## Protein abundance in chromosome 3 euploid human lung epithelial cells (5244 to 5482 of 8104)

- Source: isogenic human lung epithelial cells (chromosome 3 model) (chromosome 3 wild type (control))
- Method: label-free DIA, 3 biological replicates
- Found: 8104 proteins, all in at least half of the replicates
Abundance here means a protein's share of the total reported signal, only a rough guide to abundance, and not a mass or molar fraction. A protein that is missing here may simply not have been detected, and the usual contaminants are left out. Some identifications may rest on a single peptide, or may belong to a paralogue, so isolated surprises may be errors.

| gene name | accession | description | abundance (ppm) |
| --- | --- | --- | --- |
| SULT1E1 | P49888 | Sulfotransferase 1E1 | 16 |
| CMTM6 | Q9NX76 | CKLF-like MARVEL transmembrane domain-containing protein 6 | 16 |
| HDAC6 | Q9UBN7 | Protein deacetylase HDAC6 | 16 |
| FAM83G | A6ND36 | Protein FAM83G | 16 |
| H6PD | O95479 | GDH/6PGL endoplasmic bifunctional protein | 16 |
| TSC22D2 | O75157 | TSC22 domain family protein 2 | 16 |
| SKA3 | Q8IX90 | Spindle and kinetochore-associated protein 3 | 16 |
| CXXC1 | Q9P0U4 | CXXC-type zinc finger protein 1 | 16 |
| RWDD4 | Q6NW29 | RWD domain-containing protein 4 | 16 |
| ANKRD35 | Q8N283 | Ankyrin repeat domain-containing protein 35 | 16 |
| FIBP | O43427 | Acidic fibroblast growth factor intracellular-binding protein | 16 |
| IL1RAP | Q9NPH3 | Interleukin-1 receptor accessory protein | 16 |
| RHOD | O00212 | Rho-related GTP-binding protein RhoD | 16 |
| QPCTL | Q9NXS2 | Glutaminyl-peptide cyclotransferase-like protein | 16 |
| PDZD11 | Q5EBL8 | PDZ domain-containing protein 11 | 16 |
| PRR15 | Q8IV56 | Proline-rich protein 15 | 16 |
| MLYCD | O95822 | Malonyl-CoA decarboxylase, mitochondrial | 16 |
| COG6 | Q9Y2V7 | Conserved oligomeric Golgi complex subunit 6 | 16 |
| EGLN1 | Q9GZT9 | Egl nine homolog 1 | 16 |
| NT5DC3 | Q86UY8 | 5'-nucleotidase domain-containing protein 3 | 16 |
| ATF1 | P18846 | Cyclic AMP-dependent transcription factor ATF-1 | 16 |
| EHMT2 | Q96KQ7 | Histone-lysine N-methyltransferase EHMT2 | 16 |
| FLVCR1 | Q9Y5Y0 | Choline/ethanolamine transporter FLVCR1 | 16 |
| TOR3A | Q9H497 | Torsin-3A | 16 |
| HSDL1 | Q3SXM5 | Inactive hydroxysteroid dehydrogenase-like protein 1 | 16 |
| IL1A | P01583 | Interleukin-1 alpha | 16 |
| ALKBH2 | Q6NS38 | DNA oxidative demethylase ALKBH2 | 15 |
| BEND3 | Q5T5X7 | BEN domain-containing protein 3 | 15 |
| SEC24D | O94855 | Protein transport protein Sec24D | 15 |
| SYNRG | Q9UMZ2 | Synergin gamma | 15 |
| SLC67A1 | Q96BI1 | Solute carrier family 67 member A1 | 15 |
| MED8 | Q96G25 | Mediator of RNA polymerase II transcription subunit 8 | 15 |
| SNX33 | Q8WV41 | Sorting nexin-33 | 15 |
| SP1 | P08047 | Transcription factor Sp1 | 15 |
| ZNHIT3 | Q15649 | Zinc finger HIT domain-containing protein 3 | 15 |
| MTFMT | Q96DP5 | Methionyl-tRNA formyltransferase, mitochondrial | 15 |
| LHPP | Q9H008 | Phospholysine phosphohistidine inorganic pyrophosphate phosphatase | 15 |
| DDA1 | Q9BW61 | DET1- and DDB1-associated protein 1 | 15 |
| ACTR6 | Q9GZN1 | Actin-related protein 6 | 15 |
| POFUT2 | Q9Y2G5 | GDP-fucose protein O-fucosyltransferase 2 | 15 |
| IFT56 | A0AVF1 | Intraflagellar transport protein 56 | 15 |
| ZDHHC13 | Q8IUH4 | Palmitoyltransferase ZDHHC13 | 15 |
| TMEM14C | Q9P0S9 | Transmembrane protein 14C | 15 |
| ARHGEF10 | O15013 | Rho guanine nucleotide exchange factor 10 | 15 |
| PTTG1 | O95997 | Securin | 15 |
| EIF4ENIF1 | Q9NRA8 | Eukaryotic translation initiation factor 4E transporter | 15 |
| CALCOCO2 | Q13137 | Calcium-binding and coiled-coil domain-containing protein 2 | 15 |
| ALG9 | Q9H6U8 | Alpha-1,2-mannosyltransferase ALG9 | 15 |
| CCDC102A | Q96A19 | Coiled-coil domain-containing protein 102A | 15 |
| SIMC1 | Q8NDZ2 | SUMO-interacting motif-containing protein 1 | 15 |
| NUP42 | O15504 | Nucleoporin NUP42 | 15 |
| MORC2 | Q9Y6X9 | ATPase MORC2 | 15 |
| VARS2 | Q5ST30 | Valine--tRNA ligase, mitochondrial | 15 |
| TRIB3 | Q96RU7 | Tribbles homolog 3 | 15 |
| INPP1 | P49441 | Inositol polyphosphate 1-phosphatase | 15 |
| IFT172 | Q9UG01 | Intraflagellar transport protein 172 homolog | 15 |
| SYF2 | O95926 | Pre-mRNA-splicing factor SYF2 | 15 |
| ARMH3 | Q5T2E6 | Armadillo-like helical domain-containing protein 3 | 15 |
| POLR3K | Q9Y2Y1 | DNA-directed RNA polymerase III subunit RPC10 | 15 |
| MFSD6 | Q6ZSS7 | Major facilitator superfamily domain-containing protein 6 | 15 |
| MAGED1 | Q9Y5V3 | Melanoma-associated antigen D1 | 15 |
| TEAD3 | Q99594 | Transcriptional enhancer factor TEF-5 | 15 |
| PIGG | Q5H8A4 | GPI ethanolamine phosphate transferase 2, catalytic subunit | 15 |
| TNFAIP8 | O95379 | Tumor necrosis factor alpha-induced protein 8 | 15 |
| RRN3 | Q9NYV6 | RNA polymerase I-specific transcription initiation factor RRN3 | 15 |
| MT-CYB | P00156 | Cytochrome b | 15 |
| DHX34 | Q14147 | Probable ATP-dependent RNA helicase DHX34 | 15 |
| TMEM135 | Q86UB9 | Transmembrane protein 135 | 15 |
| TUBGCP6 | Q96RT7 | Gamma-tubulin complex component 6 | 15 |
| TRAF6 | Q9Y4K3 | TNF receptor-associated factor 6 | 15 |
| SPTY2D1 | Q68D10 | Protein SPT2 homolog | 15 |
| GCAT | O75600 | 2-amino-3-ketobutyrate coenzyme A ligase, mitochondrial | 15 |
| ARRB2 | P32121 | Beta-arrestin-2 | 15 |
| CARD19 | Q96LW7 | Caspase recruitment domain-containing protein 19 | 15 |
| POLE4 | Q9NR33 | DNA polymerase epsilon subunit 4 | 15 |
| SMARCAD1 | Q9H4L7 | SWI/SNF-related matrix-associated actin-dependent regulator of chromatin subfamily A containing DEAD/H box 1 | 15 |
| SLC39A11 | Q8N1S5 | Zinc transporter ZIP11 | 15 |
| POLR2J | P52435 | DNA-directed RNA polymerase II subunit RPB11-a | 15 |
| PANX1 | Q96RD7 | Pannexin-1 | 15 |
| ARAP3 | Q8WWN8 | Arf-GAP with Rho-GAP domain, ANK repeat and PH domain-containing protein 3 | 15 |
| PARS2 | Q7L3T8 | Probable proline--tRNA ligase, mitochondrial | 15 |
| SPAG5 | Q96R06 | Sperm-associated antigen 5 | 15 |
| RNF185 | Q96GF1 | E3 ubiquitin-protein ligase RNF185 | 15 |
| FSAF1 | Q8NDD1 | 40S small subunit processome assembly factor 1 | 15 |
| PHLDB1 | Q86UU1 | Pleckstrin homology-like domain family B member 1 | 15 |
| ITPKC | Q96DU7 | Inositol-trisphosphate 3-kinase C | 15 |
| TDP1 | Q9NUW8 | Tyrosyl-DNA phosphodiesterase 1 | 15 |
| POLR3E | Q9NVU0 | DNA-directed RNA polymerase III subunit RPC5 | 15 |
| LRATD2 | Q96KN1 | Protein LRATD2 | 15 |
| ZNF813 | Q6ZN06 | Zinc finger protein 813 | 15 |
| CHMP4C | Q96CF2 | Charged multivesicular body protein 4c | 15 |
| ITPRIP | Q8IWB1 | Inositol 1,4,5-trisphosphate receptor-interacting protein | 15 |
| DAG1 | Q14118 | Dystroglycan 1 | 15 |
| JUN | P05412 | Transcription factor Jun | 15 |
| SLC1A3 | P43003 | Excitatory amino acid transporter 1 | 15 |
| ALDH5A1 | P51649 | Succinate-semialdehyde dehydrogenase, mitochondrial | 15 |
| KDM1B | Q8NB78 | Lysine-specific histone demethylase 2 | 15 |
| ANK3 | Q12955 | Ankyrin-3 | 15 |
| MAFG | O15525 | Transcription factor MafG | 15 |
| BRD1 | O95696 | Bromodomain-containing protein 1 | 15 |
| REEP6 | Q96HR9 | Receptor expression-enhancing protein 6 | 15 |
| WNT5A | P41221 | Protein Wnt-5a | 15 |
| P4HTM | Q9NXG6 | Transmembrane prolyl 4-hydroxylase | 15 |
| ERCC4 | Q92889 | DNA repair endonuclease XPF | 15 |
| RANBP6 | O60518 | Ran-binding protein 6 | 15 |
| SRGAP2 | O75044 | SLIT-ROBO Rho GTPase-activating protein 2 | 15 |
| UBTD1 | Q9HAC8 | Ubiquitin domain-containing protein 1 | 15 |
| RBM23 | Q86U06 | Probable RNA-binding protein 23 | 15 |
| TUBGCP5 | Q96RT8 | Gamma-tubulin complex component 5 | 15 |
| TLCD3A | Q8TBR7 | TLC domain-containing protein 3A | 15 |
| BAP1 | Q92560 | Ubiquitin carboxyl-terminal hydrolase BAP1 | 15 |
| SNX14 | Q9Y5W7 | Sorting nexin-14 | 15 |
| FBXO30 | Q8TB52 | F-box only protein 30 | 15 |
| ZCRB1 | Q8TBF4 | Zinc finger CCHC-type and RNA-binding motif-containing protein 1 | 15 |
| TMEM223 | A0PJW6 | Transmembrane protein 223 | 15 |
| ESRRA | P11474 | Steroid hormone receptor ERR1 | 15 |
| CCDC51 | Q96ER9 | Mitochondrial potassium channel | 15 |
| SLC4A2 | P04920 | Anion exchange protein 2 | 15 |
| C19orf47 | Q8N9M1 | Uncharacterized protein C19orf47 | 15 |
| TDP2 | O95551 | Tyrosyl-DNA phosphodiesterase 2 | 15 |
| MUL1 | Q969V5 | Mitochondrial ubiquitin ligase activator of NFKB 1 | 15 |
| BIN3 | Q9NQY0 | Bridging integrator 3 | 15 |
| CHM | P24386 | Rab proteins geranylgeranyltransferase component A 1 | 15 |
| NF1 | P21359 | Neurofibromin | 15 |
| TRADD | Q15628 | Tumor necrosis factor receptor type 1-associated DEATH domain protein | 15 |
| NFYA | P23511 | Nuclear transcription factor Y subunit alpha | 15 |
| ANXA6 | P08133 | Annexin A6 | 15 |
| CACUL1 | Q86Y37 | CDK2-associated and cullin domain-containing protein 1 | 15 |
| TMEM259 | Q4ZIN3 | Membralin | 15 |
| TNFRSF10B | O14763 | Tumor necrosis factor receptor superfamily member 10B | 15 |
| ERF | P50548 | ETS domain-containing transcription factor ERF | 15 |
| METTL8 | Q9H825 | tRNA N(3)-cytidine methyltransferase METTL8, mitochondrial | 15 |
| SLC25A33 | Q9BSK2 | Solute carrier family 25 member 33 | 15 |
| TAMM41 | Q96BW9 | Phosphatidate cytidylyltransferase, mitochondrial | 15 |
| PPP3CC | P48454 | Serine/threonine-protein phosphatase 2B catalytic subunit gamma isoform | 15 |
| C6orf47 | O95873 | Uncharacterized protein C6orf47 | 15 |
| SEC22A | Q96IW7 | Vesicle-trafficking protein SEC22a | 15 |
| IRAK1 | P51617 | Interleukin-1 receptor-associated kinase 1 | 15 |
| RRP36 | Q96EU6 | Ribosomal RNA processing protein 36 homolog | 15 |
| IFT140 | Q96RY7 | Intraflagellar transport protein 140 homolog | 15 |
| CDH3 | P22223 | Cadherin-3 | 15 |
| SAP30 | O75446 | Histone deacetylase complex subunit SAP30 | 15 |
| CASP6 | P55212 | Caspase-6 | 15 |
| RAD18 | Q9NS91 | E3 ubiquitin-protein ligase RAD18 | 15 |
| HELZ | P42694 | Probable helicase with zinc finger domain | 15 |
| KIAA1143 | Q96AT1 | Uncharacterized protein KIAA1143 | 15 |
| IP6K1 | Q92551 | Inositol hexakisphosphate kinase 1 | 15 |
| HELB | Q8NG08 | DNA helicase B | 15 |
| TPRN | Q4KMQ1 | Taperin | 15 |
| PANK2 | Q9BZ23 | Pantothenate kinase 2, mitochondrial | 15 |
| TIAM2 | Q8IVF5 | Rho guanine nucleotide exchange factor TIAM2 | 15 |
| BUB1B | O60566 | Mitotic checkpoint serine/threonine-protein kinase BUB1 beta | 15 |
| NT5C | Q8TCD5 | 5'(3')-deoxyribonucleotidase, cytosolic type | 15 |
| SLMAP | Q14BN4 | Sarcolemmal membrane-associated protein | 15 |
| TIPIN | Q9BVW5 | TIMELESS-interacting protein | 15 |
| FAM111B | Q6SJ93 | Serine protease FAM111B | 14 |
| CTU1 | Q7Z7A3 | Cytoplasmic tRNA 2-thiolation protein 1 | 14 |
| EP400 | Q96L91 | E1A-binding protein p400 | 14 |
| TAF8 | Q7Z7C8 | Transcription initiation factor TFIID subunit 8 | 14 |
| NME7 | Q9Y5B8 | Nucleoside diphosphate kinase homolog 7 | 14 |
| CUEDC2 | Q9H467 | CUE domain-containing protein 2 | 14 |
| EYA3 | Q99504 | Protein phosphatase EYA3 | 14 |
| SIPA1L1 | O43166 | Signal-induced proliferation-associated 1-like protein 1 | 14 |
| AMFR | Q9UKV5 | E3 ubiquitin-protein ligase AMFR | 14 |
| PLXNA2 | O75051 | Plexin-A2 | 14 |
| COL4A2 | P08572 | Collagen alpha-2(IV) chain | 14 |
| LETMD1 | Q6P1Q0 | LETM1 domain-containing protein 1 | 14 |
| ZMYM2 | Q9UBW7 | Zinc finger MYM-type protein 2 | 14 |
| PDRG1 | Q9NUG6 | p53 and DNA damage-regulated protein 1 | 14 |
| INTS12 | Q96CB8 | Integrator complex subunit 12 | 14 |
| SBF1 | O95248 | Myotubularin-related protein 5 | 14 |
| KDELR1 | P24390 | ER lumen protein-retaining receptor 1 | 14 |
| MAGOH | P61326 | Protein mago nashi homolog | 14 |
| ZC3H7B | Q9UGR2 | Zinc finger CCCH domain-containing protein 7B | 14 |
| CBR4 | Q8N4T8 | 3-oxoacyl-[acyl-carrier-protein] reductase | 14 |
| BET1L | Q9NYM9 | BET1-like protein | 14 |
| DHX40 | Q8IX18 | Probable ATP-dependent RNA helicase DHX40 | 14 |
| EPS8L1 | Q8TE68 | Epidermal growth factor receptor kinase substrate 8-like protein 1 | 14 |
| MARVELD2 | Q8N4S9 | MARVEL domain-containing protein 2 | 14 |
| ZBTB7A | O95365 | Zinc finger and BTB domain-containing protein 7A | 14 |
| MTFR2 | Q6P444 | Mitochondrial fission regulator 2 | 14 |
| TARBP2 | Q15633 | RISC-loading complex subunit TARBP2 | 14 |
| TRIM11 | Q96F44 | E3 ubiquitin-protein ligase TRIM11 | 14 |
| GTPBP2 | Q9BX10 | GTP-binding protein 2 | 14 |
| SLC35B1 | P78383 | Solute carrier family 35 member B1 | 14 |
| ANAPC16 | Q96DE5 | Anaphase-promoting complex subunit 16 | 14 |
| APLP2 | Q06481 | Amyloid beta precursor like protein 2 | 14 |
| YIPF1 | Q9Y548 | Protein YIPF1 | 14 |
| MTRR | Q9UBK8 | Methionine synthase reductase | 14 |
| FASTKD1 | Q53R41 | FAST kinase domain-containing protein 1, mitochondrial | 14 |
| RNF121 | Q9H920 | E3 ubiquitin ligase RNF121 | 14 |
| PALS1 | Q8N3R9 | Protein PALS1 | 14 |
| ABI2 | Q9NYB9 | Abl interactor 2 | 14 |
| IFIH1 | Q9BYX4 | Interferon-induced helicase C domain-containing protein 1 | 14 |
| ERO1B | Q86YB8 | ERO1-like protein beta | 14 |
| MAFF | Q9ULX9 | Transcription factor MafF | 14 |
| USP36 | Q9P275 | Ubiquitin carboxyl-terminal hydrolase 36 | 14 |
| MID1IP1 | Q9NPA3 | Mid1-interacting protein 1 | 14 |
| FAM234A | Q9H0X4 | Protein FAM234A | 14 |
| IGF1R | P08069 | Insulin-like growth factor 1 receptor | 14 |
| PPP1R35 | Q8TAP8 | Protein phosphatase 1 regulatory subunit 35 | 14 |
| TRMU | O75648 | Mitochondrial tRNA-specific 2-thiouridylase 1 | 14 |
| TSC2 | P49815 | Tuberin | 14 |
| DNAJC1 | Q96KC8 | DnaJ homolog subfamily C member 1 | 14 |
| AKAP10 | O43572 | A-kinase anchor protein 10, mitochondrial | 14 |
| DCAKD | Q8WVC6 | Dephospho-CoA kinase domain-containing protein | 14 |
| DESI1 | Q6ICB0 | Desumoylating isopeptidase 1 | 14 |
| TMEM147 | Q9BVK8 | BOS complex subunit TMEM147 | 14 |
| KXD1 | Q9BQD3 | KxDL motif-containing protein 1 | 14 |
| PLXNA1 | Q9UIW2 | Plexin-A1 | 14 |
| CEP55 | Q53EZ4 | Centrosomal protein of 55 kDa | 14 |
| MKLN1 | Q9UL63 | Muskelin | 14 |
| CDK8 | P49336 | Cyclin-dependent kinase 8 | 14 |
| HDDC3 | Q8N4P3 | Guanosine-3',5'-bis(diphosphate) 3'-pyrophosphohydrolase MESH1 | 14 |
| LONP2 | Q86WA8 | Lon protease homolog 2, peroxisomal | 14 |
| TMED3 | Q9Y3Q3 | Transmembrane emp24 domain-containing protein 3 | 14 |
| DUS2 | Q9NX74 | tRNA-dihydrouridine(20) synthase [NAD(P)+]-like | 14 |
| RABGEF1 | Q9UJ41 | Rab5 GDP/GTP exchange factor | 14 |
| FAM133B | Q5BKY9 | Protein FAM133B | 14 |
| ALDH3B1 | P43353 | Aldehyde dehydrogenase family 3 member B1 | 14 |
| FAM118A | Q9NWS6 | Protein FAM118A | 14 |
| TERT | O14746 | Telomerase reverse transcriptase | 14 |
| BMI1 | P35226 | Polycomb complex protein BMI-1 | 14 |
| RSBN1 | Q5VWQ0 | Lysine-specific demethylase 9 | 14 |
| ASDURF | L0R819 | ASNSD1 upstream open reading frame protein | 14 |
| USF2 | Q15853 | Upstream stimulatory factor 2 | 14 |
| TEX30 | Q5JUR7 | Testis-expressed protein 30 | 14 |
| KIF15 | Q9NS87 | Kinesin-like protein KIF15 | 14 |
| COG7 | P83436 | Conserved oligomeric Golgi complex subunit 7 | 14 |
| HIRA | P54198 | Protein HIRA | 14 |
| MAP7D3 | Q8IWC1 | MAP7 domain-containing protein 3 | 14 |
| TTC13 | Q8NBP0 | Tetratricopeptide repeat protein 13 | 14 |
| PSTPIP2 | Q9H939 | Proline-serine-threonine phosphatase-interacting protein 2 | 14 |
| BRAP | Q7Z569 | BRCA1-associated protein | 14 |
| RANBP10 | Q6VN20 | Ran-binding protein 10 | 14 |
| ZC3H7A | Q8IWR0 | Zinc finger CCCH domain-containing protein 7A | 14 |
| RINT1 | Q6NUQ1 | RAD50-interacting protein 1 | 14 |
| LIMK2 | P53671 | LIM domain kinase 2 | 14 |
| CMC4 | P56277 | Cx9C motif-containing protein 4 | 14 |